Title: Proteome of Pseudomonas aeruginosa PAO1 grown under iron starvation with an added xenosiderophore (rows 1–354 of 1063)

Pseudomonas aeruginosa PAO1 was grown in iron-poor medium supplemented with a xenosiderophore, and the whole-cell lysate was analysed. A xenosiderophore is an iron-chelating compound made by another microbe. P. aeruginosa can sense such compounds and take them up through dedicated outer-membrane receptors, alongside its own siderophores pyoverdine and pyochelin.

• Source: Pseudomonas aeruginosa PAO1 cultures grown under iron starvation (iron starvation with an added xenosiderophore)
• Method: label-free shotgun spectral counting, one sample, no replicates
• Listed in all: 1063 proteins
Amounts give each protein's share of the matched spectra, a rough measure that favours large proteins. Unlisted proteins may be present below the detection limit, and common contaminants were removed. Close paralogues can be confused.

1. IPC1295_31990 – Non-ribosomal peptide synthetase — 3.2%
2. pvdI – PvdI — 2%
3. CAZ10_33935 – Elongation factor Tu — 1.5%
4. groL – Chaperonin GroEL — 1.3%
5. IPC1295_31450 – Pyochelin synthetase PchE — 1.2%
6. IPC1295_31445 – L-cysteine--[L-cysteinyl-carrier protein] ligase — 1.1%
7. putA – Bifunctional protein PutA — 1.1%
8. GNQ48_20720 – Amino acid adenylation domain-containing protein — 1.1%
9. rpoB – DNA-directed RNA polymerase subunit beta — 1%
10. oprF – OprF — 0.91%
11. fptA – Fe(3+)-pyochelin receptor — 0.9%
12. rpoC – DNA-directed RNA polymerase subunit beta' — 0.86%
13. aceE – Pyruvate dehydrogenase E1 component — 0.85%
14. F7O97_13745 – NAD-glutamate dehydrogenase — 0.81%
15. atpA – ATP synthase subunit alpha — 0.75%
16. CAZ10_21480 – Imelysin — 0.71%
17. sucD – Succinate--CoA ligase — 0.68%
18. GNQ48_20655 – L-ornithine N(5)-monooxygenase — 0.67%
19. dnaK_1 – Chaperone protein DnaK — 0.66%
20. rpsA_1 – Small ribosomal subunit protein bS1 — 0.63%
21. lpd – Dihydrolipoyl dehydrogenase — 0.59%
22. yceI – UPF0312 protein CAZ10_35290 — 0.58%
23. F7O97_26205 – Aspartate aminotransferase family protein — 0.58%
24. sucA – 2-oxoglutarate dehydrogenase E1 component — 0.54%
25. davD – Glutarate-semialdehyde dehydrogenase DavD — 0.54%
26. atpD – ATP synthase subunit beta — 0.53%
27. F7O97_02040 – Flagellin — 0.53%
28. ALP65_02849 – Binding protein component of ABC transporter — 0.52%
29. hupB – DNA-binding protein HU-beta — 0.52%
30. CAZ10_18930 – PrkA AAA domain protein — 0.51%
31. GNQ20_00480 – Acylase — 0.49%
32. DY940_16080 – Isocitrate dehydrogenase — 0.49%
33. GNQ48_20705 – phosphoribosylglycinamide formyltransferase 1 — 0.49%
34. pal – Peptidoglycan-associated lipoprotein — 0.49%
35. gcvP – Glycine dehydrogenase (decarboxylating) — 0.48%
36. metK – S-adenosylmethionine synthase — 0.47%
37. rne – Ribonuclease E — 0.46%
38. F7R07_28760 – Ornithine carbamoyltransferase — 0.44%
39. rplB – Large ribosomal subunit protein uL2 — 0.44%
40. sahH – Adenosylhomocysteinase — 0.44%
41. ALP65_01208 – fumarate hydratase — 0.42%
42. sucC – Succinate--CoA ligase — 0.42%
43. A0A071LCT3 – Ferredoxin--NADP reductase — 0.41%
44. IPC1295_19715 – Ribonucleoside-diphosphate reductase — 0.41%
45. aspA – Aspartate ammonia-lyase — 0.41%
46. accC – Biotin carboxylase — 0.41%
47. ppsA – Phosphoenolpyruvate synthase — 0.39%
48. oprI – Lipoprotein I — 0.37%
49. DT376_04895 – GTP-binding protein — 0.37%
50. glnA_2 – Glutamine synthetase — 0.37%
51. pvdO – PvdO — 0.36%
52. pchD – Pyochelin synthase PchD — 0.36%
53. ahpC – Alkyl hydroperoxide reductase C — 0.36%
54. IPC1295_16690 – Non-ribosomal peptide synthetase — 0.35%
55. IPC1295_17570 – Putative hydro-lyase IPC1295_17570 — 0.35%
56. rplY – Large ribosomal subunit protein bL25 — 0.34%
57. GNQ48_20715 – TonB-dependent siderophore receptor — 0.34%
58. gabT – 5-aminovalerate aminotransferase DavT — 0.33%
59. ALP65_01600 – Electron transfer flavoprotein subunit beta — 0.32%
60. tsaA_2 – Thioredoxin peroxidase — 0.32%
61. F7O97_10520 – Aspartate aminotransferase family protein — 0.32%
62. guaB – Inosine-5'-monophosphate dehydrogenase — 0.32%
63. tig – Trigger factor — 0.31%
64. TUEID40_00081 – Membrane dipeptidase (Peptidase family M19) — 0.31%
65. fusA – Elongation factor G — 0.31%
66. chi – chitinase — 0.3%
67. arcA – Arginine deiminase — 0.3%
68. CAZ10_03275 – Aminotransferase — 0.3%
69. ALP65_00869 – Cysteine synthase B — 0.29%
70. tsf – Elongation factor Ts — 0.29%
71. F7O97_25895 – Isocitrate dehydrogenase — 0.28%
72. rpsG – Small ribosomal subunit protein uS7 — 0.28%
73. rpsF – Small ribosomal subunit protein bS6 — 0.28%
74. clpP_4 – ATP-dependent Clp protease proteolytic subunit — 0.28%
75. pnp – Polyribonucleotide nucleotidyltransferase — 0.28%
76. GNQ20_30045 – Membrane-bound PQQ-dependent dehydrogenase, glucose/quinate/shikimate family — 0.28%
77. IPC1295_08205 – NADP-dependent malic enzyme — 0.28%
78. DY940_01110 – Beta sliding clamp — 0.26%
79. gcvT – aminomethyltransferase — 0.26%
80. tkt – Transketolase — 0.26%
81. odhB – Dihydrolipoyllysine-residue succinyltransferase component of 2-oxoglutarate dehydrogenase complex — 0.25%
82. mvaT – Histone-like nucleoid-structuring protein MvaT — 0.25%
83. rpsC – Small ribosomal subunit protein uS3 — 0.25%
84. rplC – Large ribosomal subunit protein uL3 — 0.25%
85. aruC – Acetylornithine aminotransferase — 0.25%
86. IPC1295_31430 – ABC transporter ATP-binding protein — 0.24%
87. ALP65_01524 – RNA polymerase sigma factor RpoD — 0.24%
88. rpoA – DNA-directed RNA polymerase subunit alpha — 0.24%
89. ALP65_01209 – Aspartate ammonia-lyase — 0.24%
90. CAZ10_01385 – Acetyltransferase component of pyruvate dehydrogenase complex — 0.24%
91. DY940_27655 – Aldehyde dehydrogenase — 0.23%
92. trxA_3 – Thioredoxin — 0.22%
93. rplX – Large ribosomal subunit protein uL24 — 0.22%
94. rpsD – Small ribosomal subunit protein uS4 — 0.21%
95. rpsR – Small ribosomal subunit protein bS18 — 0.21%
96. etfA_1 – Electron transfer flavoprotein subunit alpha — 0.21%
97. ALP65_03610 – 2-nitropropane dioxygenase — 0.21%
98. gap – Glyceraldehyde-3-phosphate dehydrogenase — 0.21%
99. proS – Proline--tRNA ligase — 0.2%
100. dhbF_1 – Dimodular nonribosomal peptide synthase — 0.2%
101. aspS – Aspartate--tRNA(Asp/Asn) ligase — 0.2%
102. cynT_2 – Carbonic anhydrase — 0.2%
103. ilvC – Ketol-acid reductoisomerase (NADP(+)) — 0.2%
104. groS – Co-chaperonin GroES — 0.2%
105. iscS – Cysteine desulfurase IscS — 0.2%
106. pchH – ABC transporter — 0.19%
107. rpsL – Small ribosomal subunit protein uS12 — 0.19%
108. secA – Protein translocase subunit SecA — 0.19%
109. clpP_1 – ATP-dependent Clp protease proteolytic subunit — 0.19%
110. A0A072ZPH9 – Isocitrate lyase — 0.19%
111. purL – Phosphoribosylformylglycinamidine synthase — 0.19%
112. rplR – Large ribosomal subunit protein uL18 — 0.19%
113. CAZ10_00520 – Beta-ketoacyl synthase — 0.19%
114. CAZ10_20230 – Antioxidant protein — 0.19%
115. tssC – Type VI secretion system contractile sheath large subunit — 0.19%
116. GNQ20_01210 – Aminotransferase class I/II-fold pyridoxal phosphate-dependent enzyme — 0.19%
117. rpsE – Small ribosomal subunit protein uS5 — 0.19%
118. GUL26_04375 – UDP-N-acetyl-D-glucosamine 6-dehydrogenase — 0.18%
119. ALP65_04374 – Citrate synthase — 0.18%
120. rplF – Large ribosomal subunit protein uL6 — 0.18%
121. dadA – D-amino acid dehydrogenase — 0.18%
122. nicP_7 – Porin-like protein NicP — 0.18%
123. ALP65_04417 – Peptidyl-prolyl cis-trans isomerase — 0.18%
124. IPC1295_09765 – Cystathionine gamma-synthase — 0.18%
125. tal – Transaldolase — 0.18%
126. fba – Fructose-1,6-bisphosphate aldolase — 0.18%
127. rplV – Large ribosomal subunit protein uL22 — 0.18%
128. GNQ48_29615 – Pilin — 0.18%
129. phuS – Hemin degrading factor — 0.18%
130. DY940_01475 – Type VI secretion-associated lipoprotein TagQ — 0.18%
131. sdhA_2 – Succinate dehydrogenase flavoprotein subunit — 0.18%
132. CAZ10_33840 – PA2389 — 0.17%
133. rpsQ – Small ribosomal subunit protein uS17 — 0.17%
134. prpD – 2-methylcitrate dehydratase — 0.17%
135. dapA – 4-hydroxy-tetrahydrodipicolinate synthase — 0.17%
136. rpsM – Small ribosomal subunit protein uS13 — 0.17%
137. htpG – Chaperone protein HtpG — 0.17%
138. ansB – Glutaminase-asparaginase — 0.16%
139. aroA – 3-phosphoshikimate 1-carboxyvinyltransferase — 0.16%
140. fabV – Enoyl-[acyl-carrier-protein] reductase — 0.16%
141. budC_1 – Diacetyl reductase [(S)-acetoin forming] — 0.16%
142. ALP65_100204 – Solute-binding protein family 3/N-terminal domain-containing protein — 0.16%
143. rpsU – Small ribosomal subunit protein bS21 — 0.16%
144. tpx – Thiol peroxidase — 0.16%
145. DT376_08130 – Metal-pseudopaline receptor CntO — 0.16%
146. carB – Carbamoyl phosphate synthase large chain — 0.16%
147. phuR – Heme/hemoglobin uptake receptor PhuR — 0.16%
148. rplK – Large ribosomal subunit protein uL11 — 0.16%
149. fabB – 3-oxoacyl-[acyl-carrier-protein] synthase 1 — 0.16%
150. eno – Enolase — 0.16%
151. rplJ – Large ribosomal subunit protein uL10 — 0.15%
152. bamC – Outer membrane protein assembly factor BamC — 0.15%
153. CAZ10_33855 – Pyoverdine biosynthesis protein PvdP — 0.15%
154. gatB – Aspartyl/glutamyl-tRNA(Asn/Gln) amidotransferase subunit B — 0.15%
155. pchG – Pyochelin biosynthetic protein PchG — 0.15%
156. pepA_1 – Probable cytosol aminopeptidase — 0.15%
157. rplE – Large ribosomal subunit protein uL5 — 0.15%
158. tolQ – Tol-Pal system protein TolQ — 0.15%
159. prs – Ribose-phosphate pyrophosphokinase — 0.15%
160. IPC1295_06400 – Aminoglycoside phosphotransferase domain-containing protein — 0.15%
161. ileS – Isoleucine--tRNA ligase — 0.15%
162. DT376_00995 – UDP-2-acetamido-2-deoxy-3-oxo-D-glucuronate aminotransferase — 0.15%
163. fabH_1 – 3-oxoacyl-[acyl-carrier-protein] synthase 3 — 0.15%
164. CAZ10_36110 – Chemotaxis protein — 0.15%
165. mmgC_5 – glutaryl-CoA dehydrogenase (ETF) — 0.14%
166. rplS – Large ribosomal subunit protein bL19 — 0.14%
167. pheT – Phenylalanine--tRNA ligase beta subunit — 0.14%
168. CAZ10_32300 – Phosphomannomutase/phosphoglucomutase — 0.14%
169. rpsH – Small ribosomal subunit protein uS8 — 0.14%
170. GNQ20_15325 – DNA starvation/stationary phase protection protein — 0.14%
171. rplO – Large ribosomal subunit protein uL15 — 0.14%
172. ftsH – ATP-dependent zinc metalloprotease FtsH — 0.14%
173. rplD – Large ribosomal subunit protein uL4 — 0.14%
174. GNQ48_29350 – DUF3327 domain-containing protein — 0.14%
175. atpG – ATP synthase gamma chain — 0.14%
176. purA – Adenylosuccinate synthetase — 0.14%
177. rpmF – Large ribosomal subunit protein bL32 — 0.14%
178. hflK – Protein HflK — 0.14%
179. pyk – Pyruvate kinase — 0.13%
180. fadB – Fatty acid oxidation complex subunit alpha — 0.13%
181. glnS – Glutamine--tRNA ligase — 0.13%
182. spuC – Aminotransferase class III-fold pyridoxal phosphate-dependent enzyme — 0.13%
183. ALP65_04385 – Methionine ABC transporter substrate-binding protein — 0.13%
184. rplN – Large ribosomal subunit protein uL14 — 0.13%
185. rplI – Large ribosomal subunit protein bL9 — 0.13%
186. pckA – Phosphoenolpyruvate carboxykinase (ATP) — 0.13%
187. CAZ10_29605 – Outer membrane lipoprotein-sorting protein — 0.13%
188. aspC_1 – Aminotransferase — 0.13%
189. L4V69_05485 – Tryptophan 2-monooxygenase — 0.13%
190. rpsB – Small ribosomal subunit protein uS2 — 0.13%
191. ppiD – Periplasmic chaperone PpiD — 0.13%
192. rplA – Large ribosomal subunit protein uL1 — 0.13%
193. rpmG – Large ribosomal subunit protein bL33 — 0.13%
194. PAERUG_P19_London_7_VIM_2_05_10_03365 – MG2 domain protein — 0.13%
195. ALP65_02732 – Aminopeptidase N — 0.13%
196. tolB – Tol-Pal system protein TolB — 0.13%
197. ndk – Nucleoside diphosphate kinase — 0.13%
198. IPC1295_06435 – Hemin ABC transporter substrate-binding protein — 0.13%
199. guaA – GMP synthase [glutamine-hydrolyzing] — 0.13%
200. GNQ48_17695 – Branched-chain amino acid ABC transporter substrate-binding protein — 0.13%
201. leuS – Leucine--tRNA ligase — 0.12%
202. aotJ – ABC transporter substrate-binding protein — 0.12%
203. GNQ20_16725 – Superoxide dismutase — 0.12%
204. pyrG_1 – CTP synthase — 0.12%
205. cspA_2 – Cold shock domain-containing protein — 0.12%
206. A0A3M5DSY1 – ribonucleoside-diphosphate reductase — 0.12%
207. glcB_1 – Malate synthase G — 0.12%
208. ALP65_03735 – Lipoprotein — 0.12%
209. fadA – 3-ketoacyl-CoA thiolase — 0.12%
210. phnD_2 – Phosphate-import protein PhnD — 0.12%
211. ettA – Energy-dependent translational throttle protein EttA — 0.12%
212. atpF – ATP synthase subunit b — 0.12%
213. ALP65_03397 – Universal stress protein — 0.12%
214. clpB – Chaperone protein ClpB — 0.12%
215. osmY_1 – BON domain-containing protein — 0.11%
216. gyrA – DNA gyrase subunit A — 0.11%
217. rmlA – Glucose-1-phosphate thymidylyltransferase — 0.11%
218. ALP65_02130 – OmpH family outer membrane protein — 0.11%
219. elbB – Glyoxalase — 0.11%
220. rplQ – Large ribosomal subunit protein bL17 — 0.11%
221. accD – Acetyl-coenzyme A carboxylase carboxyl transferase subunit beta — 0.11%
222. gshB – Glutathione synthetase — 0.11%
223. ribB – 3,4-dihydroxy-2-butanone 4-phosphate synthase — 0.11%
224. ALP65_03370 – Chain-length determining protein — 0.11%
225. ALP65_02224 – Putrescine-binding periplasmic protein SpuD — 0.11%
226. clpG – AAA family protein disaggregase ClpG — 0.11%
227. GUL26_13140 – Imelysin — 0.11%
228. pys2_2 – Pyocin-S2 — 0.11%
229. arcC – Carbamate kinase — 0.11%
230. CAZ10_35175 – Acetyl-CoA acetyltransferase — 0.11%
231. infC – Translation initiation factor IF-3 — 0.11%
232. GNQ20_11730 – Extracellular solute-binding protein — 0.11%
233. lysM – Potassium binding protein Kbp — 0.11%
234. thrS – Threonine--tRNA ligase — 0.1%
235. greA – Transcription elongation factor GreA — 0.1%
236. recA – Protein RecA — 0.1%
237. CAZ10_27200 – Outer membrane assembly lipoprotein YfiO — 0.1%
238. efp – Elongation factor P — 0.097%
239. glyS – Glycine--tRNA ligase beta subunit — 0.097%
240. glyA – Serine hydroxymethyltransferase — 0.097%
241. ilvE – Branched-chain-amino-acid aminotransferase — 0.097%
242. dacA – serine-type D-Ala-D-Ala carboxypeptidase — 0.097%
243. ALP65_00245 – DUF4399 domain-containing protein — 0.097%
244. ntrC_2 – AAA domain-containing protein — 0.097%
245. truA – tRNA pseudouridine synthase A — 0.097%
246. oprD_3 – OprD family porin — 0.097%
247. CAZ10_36795 – DUF2599 domain-containing protein — 0.097%
248. CAZ10_35355 – Protein PilJ — 0.097%
249. L4V69_33215 – Glycerophosphodiester phosphodiesterase family protein — 0.097%
250. L4V69_15085 – Acyl-coenzyme A dehydrogenase — 0.097%
251. ALP65_03113 – Penicillin-binding protein activator — 0.097%
252. sbp_2 – Sulfate ABC transporter substrate-binding protein — 0.097%
253. argC – N-acetyl-gamma-glutamyl-phosphate reductase — 0.093%
254. rpsI – Small ribosomal subunit protein uS9 — 0.093%
255. hutU – Urocanate hydratase — 0.093%
256. CAZ10_21110 – Z-ring associated protein G — 0.093%
257. surA_1 – Chaperone SurA — 0.093%
258. rpsK – Small ribosomal subunit protein uS11 — 0.093%
259. accA – Acetyl-coenzyme A carboxylase carboxyl transferase subunit alpha — 0.093%
260. nrdZ – Vitamin B12-dependent ribonucleotide reductase — 0.093%
261. CAZ10_22005 – Phthiocerol/phthiodiolone dimycocerosyl transferase — 0.093%
262. nusA – Transcription termination/antitermination protein NusA — 0.093%
263. mqo_2 – Probable malate:quinone oxidoreductase — 0.089%
264. DT376_24380 – Alanine--tRNA ligase — 0.089%
265. rho – Transcription termination factor Rho — 0.089%
266. oprF_4 – Outer membrane porin F — 0.089%
267. ALP65_03163 – Nuclear transport factor 2 family protein — 0.089%
268. rpsJ – Small ribosomal subunit protein uS10 — 0.089%
269. DT376_11885 – Threonine synthase — 0.089%
270. hemL – Glutamate-1-semialdehyde 2,1-aminomutase — 0.089%
271. argA – Amino-acid acetyltransferase — 0.089%
272. gpmM – 2,3-bisphosphoglycerate-independent phosphoglycerate mutase — 0.089%
273. putP_2 – Sodium/proline symporter — 0.089%
274. rpsP – Small ribosomal subunit protein bS16 — 0.089%
275. lptE – LPS-assembly lipoprotein LptE — 0.089%
276. infB – Translation initiation factor IF-2 — 0.089%
277. ALP65_04272 – Secretin/TonB short N-terminal domain-containing protein — 0.089%
278. rplU – Large ribosomal subunit protein bL21 — 0.089%
279. adk – Adenylate kinase — 0.085%
280. CAZ10_15030 – Thioredoxin reductase — 0.085%
281. oprF_3 – OmpA family protein — 0.085%
282. sbp_1 – Sulfate ABC transporter substrate-binding protein — 0.085%
283. serA – D-3-phosphoglycerate dehydrogenase — 0.085%
284. fabD_1 – Malonyl CoA-acyl carrier protein transacylase — 0.085%
285. nadE – NH(3)-dependent NAD(+) synthetase — 0.085%
286. maeA – NAD-dependent malic enzyme — 0.085%
287. F7O97_25550 – Amino acid adenylation domain-containing protein — 0.085%
288. ALP65_03678 – Uncharacterized protein — 0.085%
289. GNQ48_05095 – DUF2333 family protein — 0.085%
290. A0ABD7K106 – 4a-hydroxytetrahydrobiopterin dehydratase — 0.085%
291. rpsN – Small ribosomal subunit protein uS14 — 0.081%
292. ALP65_03242 – Phasin family protein — 0.081%
293. atpC – ATP synthase epsilon chain — 0.081%
294. lpxC – UDP-3-O-acyl-N-acetylglucosamine deacetylase — 0.081%
295. rplW – Large ribosomal subunit protein uL23 — 0.081%
296. purC – Phosphoribosylaminoimidazole-succinocarboxamide synthase — 0.081%
297. ALP65_02446 – Methionine ABC transporter substrate-binding protein — 0.081%
298. argJ – Arginine biosynthesis bifunctional protein ArgJ — 0.081%
299. ALP65_00979 – ferredoxin--NADP(+) reductase — 0.081%
300. rmlB – dTDP-glucose 4,6-dehydratase — 0.077%
301. ALP65_04096 – oligopeptidase A — 0.077%
302. F7R07_10030 – UDP-N-acetylglucosamine 2-epimerase (Non-hydrolyzing) — 0.077%
303. F7O97_22580 – L-cysteine--[L-cysteinyl-carrier protein] ligase — 0.077%
304. valS – Valine--tRNA ligase — 0.077%
305. minD – Septum site-determining protein MinD — 0.073%
306. tyrS_1 – Tyrosine--tRNA ligase — 0.073%
307. IPC1295_09205 – 3-methylmercaptopropionyl-CoA dehydrogenase — 0.073%
308. frr – Ribosome-recycling factor — 0.073%
309. clpB_2 – Chaperone protein ClpB — 0.073%
310. fadD1 – Long-chain-fatty-acid--CoA ligase — 0.073%
311. astA – Arginine N-succinyltransferase — 0.073%
312. tsaC1 – 4-formylbenzenesulfonate dehydrogenase TsaC1/TsaC2 — 0.073%
313. ybiS – L,D-transpeptidase YbiS — 0.073%
314. L4V69_20495 – Class I SAM-dependent methyltransferase — 0.073%
315. rpsS – Small ribosomal subunit protein uS19 — 0.073%
316. cbpD – Chitin-binding protein CbpD — 0.073%
317. pgk – Phosphoglycerate kinase — 0.073%
318. argG – Argininosuccinate synthase — 0.073%
319. CAZ10_13935 – Nitroreductase — 0.073%
320. fumC – Fumarate hydratase class II — 0.073%
321. F7R07_23790 – Biliverdin-producing heme oxygenase — 0.073%
322. F7R07_29185 – Transcriptional regulator — 0.073%
323. crp – Cyclic AMP receptor-like protein — 0.073%
324. CAZ10_15250 – LysM domain/BON superfamily protein — 0.073%
325. rpmD – Large ribosomal subunit protein uL30 — 0.073%
326. GUL26_04380 – Similar to Oxidoreductase family — 0.069%
327. argH – Argininosuccinate lyase — 0.069%
328. rplP – Large ribosomal subunit protein uL16 — 0.069%
329. fklB_1 – Peptidyl-prolyl cis-trans isomerase — 0.069%
330. bcp – thioredoxin-dependent peroxiredoxin — 0.069%
331. bamA – Outer membrane protein assembly factor BamA — 0.069%
332. GNQ48_12630 – Heme biosynthesis operon protein HemX — 0.069%
333. serS – Serine--tRNA ligase — 0.069%
334. fabG_13 – 3-oxoacyl-[acyl-carrier-protein] reductase FabG — 0.069%
335. clpX – ATP-dependent Clp protease ATP-binding subunit ClpX — 0.069%
336. ychF – Ribosome-binding ATPase YchF — 0.069%
337. GNQ20_09930 – Phosphate starvation-inducible protein — 0.069%
338. metF – Methylenetetrahydrofolate reductase — 0.069%
339. mreB – Cell shape-determining protein MreB — 0.069%
340. GNQ48_27735 – Siderophore-interacting protein — 0.069%
341. A0A069QES8 – Aegerolysin — 0.069%
342. atpH – ATP synthase subunit delta — 0.069%
343. DT376_22620 – Glutamyl-tRNA(Gln) amidotransferase subunit A — 0.069%
344. purF – Amidophosphoribosyltransferase — 0.069%
345. thiC – Phosphomethylpyrimidine synthase — 0.069%
346. F7R07_27740 – Bifunctional O-acetylhomoserine aminocarboxypropyltransferase/cysteine synthase — 0.065%
347. hflC – Protein HflC — 0.065%
348. furA – Ferric uptake regulation protein — 0.065%
349. ptk – Biofilm formation protein PslE — 0.065%
350. CAZ10_00780 – Peptidase S41 — 0.065%
351. rhlE – ATP-dependent RNA helicase RhlE — 0.065%
352. rnr – Ribonuclease R — 0.065%
353. GNQ20_00560 – Amino acid adenylation domain-containing protein — 0.065%
354. novN_2 – Decarbamoylnovobiocin carbamoyltransferase — 0.065%

Siderophore biosynthesis machinery sits near the top of the list, consistent with iron starvation. This includes large non-ribosomal peptide synthetases such as PvdI, the pyochelin synthetase PchE and the ornithine monooxygenase used in pyoverdine synthesis, together with the ferric-pyochelin receptor FptA. Spectral counting tends to favour very large proteins, which partly explains why the top synthetases, including PvdI, rank above core proteins such as elongation factor Tu and GroEL.